# Os04g0504600 Os04g0504600 protein in Oryza sativa

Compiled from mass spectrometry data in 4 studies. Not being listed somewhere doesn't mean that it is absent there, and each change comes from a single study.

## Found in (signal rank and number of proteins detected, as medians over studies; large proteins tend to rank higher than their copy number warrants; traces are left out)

seed: #530 of 6000 (1 study)
leaf: #1100 of 7500 (3 studies, 1100 to 2200)
seedling: #1100 of 4200 (1 study)

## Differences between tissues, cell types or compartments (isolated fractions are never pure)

Oryza sativa | seed vs leaf | 2.8x higher (n=3)